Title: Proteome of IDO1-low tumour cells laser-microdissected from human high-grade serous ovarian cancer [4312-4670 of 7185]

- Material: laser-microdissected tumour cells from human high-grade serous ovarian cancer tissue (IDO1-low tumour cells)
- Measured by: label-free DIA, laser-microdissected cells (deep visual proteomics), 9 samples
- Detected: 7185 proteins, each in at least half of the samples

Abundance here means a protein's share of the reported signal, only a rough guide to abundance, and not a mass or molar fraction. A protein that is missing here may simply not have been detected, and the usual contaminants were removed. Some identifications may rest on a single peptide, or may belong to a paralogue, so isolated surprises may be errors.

- Surfeit locus protein 1 (SURF1)  28 ppm
- Nidogen-1 (NID1)  28 ppm
- DNA-directed RNA polymerase III subunit RPC8 (POLR3H)  28 ppm
- F-box/WD repeat-containing protein 9 (FBXW9)  28 ppm
- Ankycorbin (RAI14)  28 ppm
- Plastin-1 (PLS1)  28 ppm
- Pleckstrin homology domain-containing family A member 1 (PLEKHA1)  28 ppm
- Ninein (NIN)  28 ppm
- Complex I assembly factor TIMMDC1, mitochondrial (TIMMDC1)  28 ppm
- NADH dehydrogenase [ubiquinone] iron-sulfur protein 6, mitochondrial (NDUFS6)  28 ppm
- Protein argonaute-3 (AGO3)  28 ppm
- Intraflagellar transport protein 74 homolog (IFT74)  28 ppm
- Lysine-specific demethylase RSBN1L (RSBN1L)  28 ppm
- Transcription initiation factor TFIID subunit 6 (TAF6)  28 ppm
- Tripartite motif-containing protein 2 (TRIM2)  28 ppm
- Peroxidasin homolog (PXDN)  28 ppm
- Protein XRP2 (RP2)  28 ppm
- Mitochondrial inner membrane protein Mpv17 (MPV17)  28 ppm
- 2-oxoglutarate dehydrogenase-like, mitochondrial (OGDHL)  28 ppm
- Peptide-N(4)-(N-acetyl-beta-glucosaminyl)asparagine amidase (NGLY1)  28 ppm
- COMM domain-containing protein 3 (COMMD3)  28 ppm
- Calcineurin B homologous protein 1 (CHP1)  28 ppm
- Copine-2 (CPNE2)  28 ppm
- Leucine-rich repeat protein SHOC-2 (SHOC2)  28 ppm
- Kinesin-associated protein 3 (KIFAP3)  28 ppm
- Protein FAM168A (FAM168A)  28 ppm
- Dual serine/threonine and tyrosine protein kinase (DSTYK)  28 ppm
- Cysteine and histidine-rich domain-containing protein 1 (CHORDC1)  28 ppm
- Activating signal cointegrator 1 complex subunit 1 (ASCC1)  28 ppm
- Ankyrin repeat and LEM domain-containing protein 2 (ANKLE2)  28 ppm
- BH3-interacting domain death agonist (BID)  28 ppm
- Ribonucleoside-diphosphate reductase large subunit (RRM1)  28 ppm
- Zinc finger protein 143 (ZNF143)  28 ppm
- Endoplasmic reticulum-Golgi intermediate compartment protein 2 (ERGIC2)  28 ppm
- Rac GTPase-activating protein 1 (RACGAP1)  28 ppm
- Seipin (BSCL2)  28 ppm
- Peroxisomal ATPase PEX6 (PEX6)  28 ppm
- E3 ubiquitin-protein ligase RNF113A (RNF113A)  28 ppm
- Serine/threonine-protein kinase 38-like (STK38L)  28 ppm
- DNA-directed RNA polymerase I subunit RPA49 (POLR1E)  28 ppm
- Matrix-remodeling-associated protein 7 (MXRA7)  28 ppm
- CDK-activating kinase assembly factor MAT1 (MNAT1)  28 ppm
- Cytosolic endo-beta-N-acetylglucosaminidase (ENGASE)  28 ppm
- Uncharacterized protein NKAPD1 (NKAPD1)  28 ppm
- Enhancer of mRNA-decapping protein 3 (EDC3)  28 ppm
- Methylmalonyl-CoA epimerase, mitochondrial (MCEE)  28 ppm
- Metalloreductase STEAP3 (STEAP3)  28 ppm
- BEN domain-containing protein 7 (BEND7)  28 ppm
- Phosphoinositide 3-kinase regulatory subunit 4 (PIK3R4)  28 ppm
- 5'-AMP-activated protein kinase subunit beta-1 (PRKAB1)  28 ppm
- Pleckstrin homology domain-containing family O member 2 (PLEKHO2)  28 ppm
- Histone acetyltransferase KAT8 (KAT8)  28 ppm
- Laminin subunit alpha-1 (LAMA1)  28 ppm
- Torsin-1A-interacting protein 2 (TOR1AIP2)  28 ppm
- Dipeptidyl peptidase 9 (DPP9)  28 ppm
- Transforming acidic coiled-coil-containing protein 2 (TACC2)  28 ppm
- Polycomb protein EED (EED)  28 ppm
- Thiamine-triphosphatase (THTPA)  28 ppm
- Large ribosomal subunit protein uL18m (MRPL18)  28 ppm
- Coiled-coil domain-containing protein 134 (CCDC134)  28 ppm
- Transcription factor MafF (MAFF)  28 ppm
- Mammaglobin-B (SCGB2A1)  28 ppm
- All-trans-retinol 13,14-reductase (RETSAT)  28 ppm
- HMG box transcription factor BBX (BBX)  28 ppm
- Protein Dok-7 (DOK7)  28 ppm
- Calcium/calmodulin-dependent protein kinase type 1D (CAMK1D)  28 ppm
- Egl nine homolog 1 (EGLN1)  28 ppm
- von Willebrand factor A domain-containing protein 8 (VWA8)  27 ppm
- Trafficking protein particle complex subunit 4 (TRAPPC4)  27 ppm
- AP-1 complex subunit gamma-like 2 (AP1G2)  27 ppm
- Histone-lysine N-methyltransferase SMYD3 (SMYD3)  27 ppm
- GATOR2 complex protein MIOS (MIOS)  27 ppm
- Phytanoyl-CoA dioxygenase, peroxisomal (PHYH)  27 ppm
- Guanine nucleotide-binding protein G(i) subunit alpha-1 (GNAI1)  27 ppm
- Glutamine-dependent NAD(+) synthetase (NADSYN1)  27 ppm
- Major centromere autoantigen B (CENPB)  27 ppm
- Histone-lysine N-methyltransferase NSD3 (NSD3)  27 ppm
- Anaphase-promoting complex subunit 5 (ANAPC5)  27 ppm
- Pantothenate kinase 2, mitochondrial (PANK2)  27 ppm
- Isocitrate dehydrogenase [NAD] subunit gamma, mitochondrial (IDH3G)  27 ppm
- Carnitine O-acetyltransferase (CRAT)  27 ppm
- Peroxisomal biogenesis factor 19 (PEX19)  27 ppm
- Ribosomal biogenesis factor (RBIS)  27 ppm
- Transcription initiation factor TFIID subunit 3 (TAF3)  27 ppm
- Transcription initiation factor IIA subunit 1 (GTF2A1)  27 ppm
- COMM domain-containing protein 10 (COMMD10)  27 ppm
- 2-(3-amino-3-carboxypropyl)histidine synthase subunit 1 (DPH1)  27 ppm
- Large ribosomal subunit protein mL55 (MRPL55)  27 ppm
- StAR-related lipid transfer protein 7, mitochondrial (STARD7)  27 ppm
- Mitochondrial calcium uniporter regulator 1 (MCUR1)  27 ppm
- Unconventional prefoldin RPB5 interactor 1 (URI1)  27 ppm
- Cytosolic iron-sulfur assembly component 3 (CIAO3)  27 ppm
- E3 ubiquitin-protein ligase SHPRH (SHPRH)  27 ppm
- Homeobox and leucine zipper protein Homez (HOMEZ)  27 ppm
- Dynein light chain roadblock-type 1 (DYNLRB1)  27 ppm
- Putative ATP-dependent RNA helicase DHX57 (DHX57)  27 ppm
- Interleukin-1 receptor-associated kinase 4 (IRAK4)  27 ppm
- Anillin (ANLN)  27 ppm
- PDZ and LIM domain protein 4 (PDLIM4)  27 ppm
- E3 ubiquitin-protein ligase ZNF598 (ZNF598)  27 ppm
- Mediator of RNA polymerase II transcription subunit 14 (MED14)  27 ppm
- Polyisoprenoid diphosphate/phosphate phosphohydrolase PLPP6 (PLPP6)  27 ppm
- Tetratricopeptide repeat protein 4 (TTC4)  27 ppm
- Cytosolic iron-sulfur assembly component 2A (CIAO2A)  27 ppm
- Mechanosensitive cation channel TMEM63A (TMEM63A)  27 ppm
- Pre-mRNA-processing factor 40 homolog B (PRPF40B)  27 ppm
- Xaa-Arg dipeptidase (PM20D2)  27 ppm
- Peptidyl-tRNA hydrolase (PTRH1)  27 ppm
- Protein FAM117B (FAM117B)  27 ppm
- Deoxyguanosine kinase, mitochondrial (DGUOK)  27 ppm
- PALM2-AKAP2 fusion protein (PALM2AKAP2)  27 ppm
- Menin (MEN1)  27 ppm
- Glutaminase kidney isoform, mitochondrial (GLS)  27 ppm
- Heat shock 70 kDa protein 13 (HSPA13)  27 ppm
- Serine/threonine-protein phosphatase 2A 56 kDa regulatory subunit gamma isoform (PPP2R5C)  27 ppm
- Methionine synthase (MTR)  27 ppm
- Sperm-associated antigen 7 (SPAG7)  27 ppm
- Ribosyldihydronicotinamide dehydrogenase [quinone] (NQO2)  27 ppm
- Ataxin-1-like (ATXN1L)  27 ppm
- Zinc finger protein 703 (ZNF703)  27 ppm
- Annexin A9 (ANXA9)  27 ppm
- Laminin subunit gamma-2 (LAMC2)  27 ppm
- Ubiquitin carboxyl-terminal hydrolase 47 (USP47)  27 ppm
- Integrin beta-5 (ITGB5)  27 ppm
- (E3-independent) E2 ubiquitin-conjugating enzyme (UBE2O)  27 ppm
- SLIT-ROBO Rho GTPase-activating protein 3 (SRGAP3)  27 ppm
- Nucleolar protein 3 (NOL3)  27 ppm
- Sec1 family domain-containing protein 2 (SCFD2)  27 ppm
- GEM-interacting protein (GMIP)  27 ppm
- Transmembrane protein 192 (TMEM192)  27 ppm
- Adipogenesis regulatory factor (ADIRF)  27 ppm
- Porphobilinogen deaminase (HMBS)  27 ppm
- Pigment epithelium-derived factor (SERPINF1)  27 ppm
- DDB1- and CUL4-associated factor 5 (DCAF5)  27 ppm
- Mannosyl-oligosaccharide 1,2-alpha-mannosidase IB (MAN1A2)  27 ppm
- Conserved oligomeric Golgi complex subunit 1 (COG1)  27 ppm
- Mitochondrial import inner membrane translocase subunit Tim22 (TIMM22)  26 ppm
- Lipopolysaccharide-binding protein (LBP)  26 ppm
- Queuine tRNA-ribosyltransferase accessory subunit 2 (QTRT2)  26 ppm
- Protein SEC13 homolog (SEC13)  26 ppm
- ATP synthase subunit s, mitochondrial (DMAC2L)  26 ppm
- GPI-anchor transamidase component PIGT (PIGT)  26 ppm
- Lipid droplet-associated hydrolase (LDAH)  26 ppm
- Transcription factor E3 (TFE3)  26 ppm
- RAC-beta serine/threonine-protein kinase (AKT2)  26 ppm
- Spartin (SPART)  26 ppm
- DnaJ homolog subfamily B member 4 (DNAJB4)  26 ppm
- Ganglioside-induced differentiation-associated protein 1 (GDAP1)  26 ppm
- rRNA-processing protein UTP23 homolog (UTP23)  26 ppm
- Vesicle transport protein SFT2B (SFT2D2)  26 ppm
- Immunoglobulin heavy variable 1/OR15-1 (non-functional) (IGHV1OR15-1)  26 ppm
- tRNA (guanine-N(7)-)-methyltransferase (METTL1)  26 ppm
- Serine/threonine-protein phosphatase 6 regulatory subunit 1 (PPP6R1)  26 ppm
- Actin-related protein 10 (ACTR10)  26 ppm
- Adenosine deaminase (ADA)  26 ppm
- Structural maintenance of chromosomes protein 5 (SMC5)  26 ppm
- Coiled-coil domain-containing protein 137 (CCDC137)  26 ppm
- Immunoglobulin J chain (JCHAIN)  26 ppm
- Coiled-coil domain-containing protein 71L (CCDC71L)  26 ppm
- Immunoglobulin kappa variable 1-5 (IGKV1-5)  26 ppm
- Immunoglobulin heavy variable 3-74 (IGHV3-74/IGHV3-66/IGHV3-23/…)  26 ppm
- Autophagy-related protein 9A (ATG9A)  26 ppm
- TBC1 domain family member 17 (TBC1D17)  26 ppm
- Rho GTPase-activating protein 5 (ARHGAP5)  26 ppm
- 2-aminoethanethiol dioxygenase (ADO)  26 ppm
- Myomesin-1 (MYOM1)  26 ppm
- RNA polymerase II subunit A C-terminal domain phosphatase SSU72 (SSU72)  26 ppm
- MOB-like protein phocein (MOB4)  26 ppm
- Cytoplasmic dynein 2 heavy chain 1 (DYNC2H1)  26 ppm
- LIM domain-containing protein ajuba (AJUBA)  26 ppm
- Zinc finger protein 629 (ZNF629)  26 ppm
- Trafficking protein particle complex subunit 1 (TRAPPC1)  26 ppm
- LIM domain and actin-binding protein 1 (LIMA1)  26 ppm
- Arf-GAP with GTPase, ANK repeat and PH domain-containing protein 3 (AGAP3)  26 ppm
- tRNA (uracil-5-)-methyltransferase homolog A (TRMT2A)  26 ppm
- Probable RNA-binding protein 19 (RBM19)  26 ppm
- Syntaxin-18 (STX18)  26 ppm
- eIF-2-alpha kinase GCN2 (EIF2AK4)  26 ppm
- Ras-related protein Rab-23 (RAB23)  26 ppm
- Caspase-10 (CASP10)  26 ppm
- Dual specificity mitogen-activated protein kinase kinase 4 (MAP2K4)  26 ppm
- Periphilin-1 (PPHLN1)  26 ppm
- Protein unc-119 homolog B (UNC119B)  26 ppm
- Protein GPR107 (GPR107)  26 ppm
- DNA primase small subunit (PRIM1)  26 ppm
- Erlin-1 (ERLIN1)  26 ppm
- Germinal-center associated nuclear protein (MCM3AP)  26 ppm
- Ras-related protein Rab-43 (RAB43)  26 ppm
- Large ribosomal subunit protein mL48 (MRPL48)  26 ppm
- Stromal cell-derived factor 2-like protein 1 (SDF2L1)  26 ppm
- ETS-related transcription factor Elf-3 (ELF3)  26 ppm
- Zinc finger ZZ-type and EF-hand domain-containing protein 1 (ZZEF1)  26 ppm
- Protein ARK2N (ARK2N)  26 ppm
- Condensin complex subunit 3 (NCAPG)  26 ppm
- Latent-transforming growth factor beta-binding protein 2 (LTBP2)  26 ppm
- Mitotic deacetylase-associated SANT domain protein (MIDEAS)  26 ppm
- Intraflagellar transport protein 52 homolog (IFT52)  26 ppm
- DNA annealing helicase and endonuclease ZRANB3 (ZRANB3)  26 ppm
- TBC1 domain family member 10B (TBC1D10B)  26 ppm
- Histone H2B type 1-A (H2BC1)  26 ppm
- Rho guanine nucleotide exchange factor 17 (ARHGEF17)  26 ppm
- Arfaptin-2 (ARFIP2)  26 ppm
- Protein-lysine N-trimethyltransferase SMYD5 (SMYD5)  26 ppm
- Protein ENL (MLLT1)  26 ppm
- Interferon-induced protein with tetratricopeptide repeats 2 (IFIT2)  26 ppm
- Neural cell adhesion molecule L1 (L1CAM)  26 ppm
- Leucine-rich repeat flightless-interacting protein 1 (LRRFIP1)  26 ppm
- E3 ubiquitin-protein ligase HERC2 (HERC2)  26 ppm
- MAGUK p55 subfamily member 7 (MPP7)  26 ppm
- Acyl-CoA dehydrogenase family member 11 (ACAD11)  26 ppm
- Calretinin (CALB2)  26 ppm
- Proline-rich protein 14 (PRR14)  26 ppm
- Lysophospholipid acyltransferase LPCAT4 (LPCAT4)  26 ppm
- Acetyl-coenzyme A transporter 1 (SLC33A1)  26 ppm
- SWI/SNF-related matrix-associated actin-dependent regulator of chromatin subfamily D member 3 (SMARCD3)  26 ppm
- Oxysterol-binding protein-related protein 8 (OSBPL8)  26 ppm
- MOB kinase activator 2 (MOB2)  26 ppm
- cAMP-regulated phosphoprotein 19 (ARPP19)  26 ppm
- Pre-mRNA-splicing factor SLU7 (SLU7)  26 ppm
- Mitochondrial import inner membrane translocase subunit Tim10 (TIMM10)  26 ppm
- Large ribosomal subunit protein P1 (RPLP1)  26 ppm
- Deoxynucleotidyltransferase terminal-interacting protein 1 (DNTTIP1)  26 ppm
- Sideroflexin-5 (SFXN5)  26 ppm
- 1-phosphatidylinositol 4,5-bisphosphate phosphodiesterase beta-1 (PLCB1)  26 ppm
- Extracellular superoxide dismutase [Cu-Zn] (SOD3)  25 ppm
- Histone-lysine N-methyltransferase SETD2 (SETD2)  25 ppm
- Tuftelin (TUFT1)  25 ppm
- Immunoglobulin superfamily containing leucine-rich repeat protein (ISLR)  25 ppm
- Cytosolic 5'-nucleotidase 3A (NT5C3A)  25 ppm
- N(6)-adenosine-methyltransferase non-catalytic subunit METTL14 (METTL14)  25 ppm
- Protein kinase C alpha type (PRKCA)  25 ppm
- Ufm1-specific protease 2 (UFSP2)  25 ppm
- Metalloproteinase inhibitor 1 (TIMP1)  25 ppm
- Biogenesis of lysosome-related organelles complex 1 subunit 1 (BLOC1S1)  25 ppm
- Ubiquinol-cytochrome c reductase complex assembly factor 1 (UQCC1)  25 ppm
- RILP-like protein 1 (RILPL1)  25 ppm
- Anaphase-promoting complex subunit 1 (ANAPC1)  25 ppm
- Programmed cell death protein 2-like (PDCD2L)  25 ppm
- Speckle targeted PIP5K1A-regulated poly(A) polymerase (TUT1)  25 ppm
- ATP synthase mitochondrial F1 complex assembly factor 2 (ATPAF2)  25 ppm
- Syntenin-1 (SDCBP)  25 ppm
- Cytoplasmic 60S subunit biogenesis factor ZNF622 (ZNF622)  25 ppm
- G-protein coupled receptor family C group 5 member C (GPRC5C)  25 ppm
- COP9 signalosome complex subunit 7b (COPS7B)  25 ppm
- Chromatin assembly factor 1 subunit B (CHAF1B)  25 ppm
- Nucleolar MIF4G domain-containing protein 1 (NOM1)  25 ppm
- Serine/threonine-protein kinase TBK1 (TBK1)  25 ppm
- Rho GTPase-activating protein 18 (ARHGAP18)  25 ppm
- Interferon-induced protein with tetratricopeptide repeats 5 (IFIT5)  25 ppm
- C-type mannose receptor 2 (MRC2)  25 ppm
- Golgi integral membrane protein 4 (GOLIM4)  25 ppm
- Zinc finger CCCH domain-containing protein 7B (ZC3H7B)  25 ppm
- Phospholipid phosphatase 2 (PLPP2)  25 ppm
- Quinone oxidoreductase-like protein 1 (CRYZL1)  25 ppm
- Coiled-coil domain-containing protein 127 (CCDC127)  25 ppm
- General transcription factor II-I repeat domain-containing protein 1 (GTF2IRD1)  25 ppm
- Tetratricopeptide repeat protein 21B (TTC21B)  25 ppm
- FK506-binding protein-like (FKBPL)  25 ppm
- Nuclear factor NF-kappa-B p105 subunit (NFKB1)  25 ppm
- Peptidyl-prolyl cis-trans isomerase C (PPIC)  25 ppm
- Evolutionarily conserved signaling intermediate in Toll pathway, mitochondrial (ECSIT)  25 ppm
- Tyrosyl-DNA phosphodiesterase 1 (TDP1)  25 ppm
- Caspase-2 (CASP2)  25 ppm
- AP-1 complex subunit sigma-1A (AP1S1)  25 ppm
- Phosphatidylinositol-glycan-specific phospholipase D (GPLD1)  25 ppm
- TLE family member 5 (TLE5)  25 ppm
- Paralemmin-3 (PALM3)  25 ppm
- Phosphatidylinositol 3-kinase regulatory subunit beta (PIK3R2)  25 ppm
- Putative WAS protein family homolog 3 (WASH3P/WASH2P)  25 ppm
- Zinc finger CCCH-type with G patch domain-containing protein (ZGPAT)  25 ppm
- Ankyrin repeat and KH domain-containing protein 1 (ANKHD1)  25 ppm
- Ras-related GTP-binding protein C (RRAGC)  25 ppm
- Xin actin-binding repeat-containing protein 2 (XIRP2)  25 ppm
- Splicing factor, suppressor of white-apricot homolog (SFSWAP)  25 ppm
- Inositol polyphosphate 1-phosphatase (INPP1)  25 ppm
- F-box/LRR-repeat protein 12 (FBXL12)  25 ppm
- Immunoglobulin heavy variable 3-7 (IGHV3-7)  25 ppm
- PHD finger protein 3 (PHF3)  25 ppm
- Importin-13 (IPO13)  25 ppm
- TBC1 domain family member 5 (TBC1D5)  25 ppm
- Glycogen synthase kinase-3 alpha (GSK3A)  25 ppm
- Sigma non-opioid intracellular receptor 1 (SIGMAR1)  25 ppm
- Fermitin family homolog 3 (FERMT3)  25 ppm
- Afadin- and alpha-actinin-binding protein (SSX2IP)  25 ppm
- Unconventional myosin-Vb (MYO5B)  25 ppm
- Myocardin-related transcription factor A (MRTFA)  25 ppm
- NAD-dependent protein deacetylase sirtuin-3, mitochondrial (SIRT3)  25 ppm
- Rab11 family-interacting protein 1 (RAB11FIP1)  25 ppm
- Caspase-4 (CASP4)  25 ppm
- Dehydrogenase/reductase SDR family member 11 (DHRS11)  25 ppm
- Alternative protein MKKS (MKKS)  25 ppm
- Protein FAM114A2 (FAM114A2)  25 ppm
- Protein mono-ADP-ribosyltransferase PARP12 (PARP12)  25 ppm
- Myosin phosphatase Rho-interacting protein (MPRIP)  25 ppm
- Mitochondrial genome maintenance exonuclease 1 (MGME1)  25 ppm
- SH2B adapter protein 1 (SH2B1)  25 ppm
- TNF receptor-associated factor 2 (TRAF2)  25 ppm
- Dual specificity protein phosphatase 12 (DUSP12)  25 ppm
- Integrator complex subunit 12 (INTS12)  25 ppm
- CCR4-NOT transcription complex subunit 9 (CNOT9)  25 ppm
- BRISC complex subunit Abraxas 2 (ABRAXAS2)  25 ppm
- Bis(5'-adenosyl)-triphosphatase ENPP4 (ENPP4)  25 ppm
- ARF GTPase-activating protein GIT2 (GIT2)  25 ppm
- E3 ubiquitin-protein ligase TRIM11 (TRIM11)  25 ppm
- High affinity cationic amino acid transporter 1 (SLC7A1)  25 ppm
- Survival motor neuron protein (SMN1)  25 ppm
- Polycomb protein SUZ12 (SUZ12)  25 ppm
- UPF0449 protein C19orf25 (C19orf25)  24 ppm
- La-related protein 4 (LARP4)  24 ppm
- Serine/threonine-protein kinase MRCK gamma (CDC42BPG)  24 ppm
- Pleckstrin homology domain-containing family F member 2 (PLEKHF2)  24 ppm
- tRNA (guanosine(18)-2'-O)-methyltransferase TARBP1 (TARBP1)  24 ppm
- Serine/threonine-protein kinase ATR (ATR)  24 ppm
- Histone acetyltransferase p300 (EP300)  24 ppm
- DNA polymerase alpha subunit B (POLA2)  24 ppm
- 1-phosphatidylinositol 4,5-bisphosphate phosphodiesterase gamma-1 (PLCG1)  24 ppm
- Centrosomal protein of 131 kDa (CEP131)  24 ppm
- DNA-directed RNA polymerase II subunit RPB9 (POLR2I)  24 ppm
- Protein FAM91A1 (FAM91A1)  24 ppm
- Alpha-1,2-mannosyltransferase ALG9 (ALG9)  24 ppm
- Malonyl-CoA decarboxylase, mitochondrial (MLYCD)  24 ppm
- Tetratricopeptide repeat protein 13 (TTC13)  24 ppm
- Protein tyrosine phosphatase type IVA 2 (PTP4A2)  24 ppm
- Neural cell adhesion molecule L1-like protein (CHL1)  24 ppm
- Proline-rich AKT1 substrate 1 (AKT1S1)  24 ppm
- Charged multivesicular body protein 7 (CHMP7)  24 ppm
- Serine/threonine-protein phosphatase 2A 56 kDa regulatory subunit alpha isoform (PPP2R5A)  24 ppm
- Peptidyl-glycine alpha-amidating monooxygenase (PAM)  24 ppm
- Homer protein homolog 3 (HOMER3)  24 ppm
- Telomerase Cajal body protein 1 (WRAP53)  24 ppm
- Choline/ethanolaminephosphotransferase 1 (CEPT1)  24 ppm
- Probable N-acetyltransferase 14 (NAT14)  24 ppm
- DNA excision repair protein ERCC-1 (ERCC1)  24 ppm
- Protein YIPF5 (YIPF5)  24 ppm
- 5-formyltetrahydrofolate cyclo-ligase (MTHFS)  24 ppm
- Kinesin-like protein KIF3B (KIF3B)  24 ppm
- Dual specificity tyrosine-phosphorylation-regulated kinase 1A (DYRK1A)  24 ppm
- Cysteine and histidine-rich protein 1 (CYHR1)  24 ppm
- Ribonuclease P protein subunit p25 (RPP25)  24 ppm
- Casein kinase I isoform epsilon (CSNK1E)  24 ppm
- RING-type E3 ubiquitin-protein ligase PPIL2 (PPIL2)  24 ppm
- Testisin (PRSS21)  24 ppm
- Metaxin-3 (MTX3)  24 ppm
- Peroxisomal trans-2-enoyl-CoA reductase (PECR)  24 ppm
- AP-3 complex subunit mu-2 (AP3M2)  24 ppm
- 1-phosphatidylinositol 4,5-bisphosphate phosphodiesterase beta-4 (PLCB4)  24 ppm
- Chondroitin sulfate synthase 2 (CHPF)  24 ppm
- 1-phosphatidylinositol 4,5-bisphosphate phosphodiesterase eta-2 (PLCH2)  24 ppm
- NCK-interacting protein with SH3 domain (NCKIPSD)  24 ppm
- Lactadherin (MFGE8)  24 ppm
- Laminin subunit beta-3 (LAMB3)  24 ppm
- ATP-binding cassette sub-family B member 10, mitochondrial (ABCB10)  24 ppm
- PCI domain-containing protein 2 (PCID2)  24 ppm
- Poly(ADP-ribose) glycohydrolase (PARG)  24 ppm
- E3 ubiquitin-protein transferase MAEA (MAEA)  24 ppm
- Microtubule-associated protein RP/EB family member 2 (MAPRE2)  24 ppm
- Phostensin (PPP1R18)  24 ppm
- Nuclear receptor coactivator 3 (NCOA3)  24 ppm
- Serine/threonine-protein kinase 25 (STK25)  24 ppm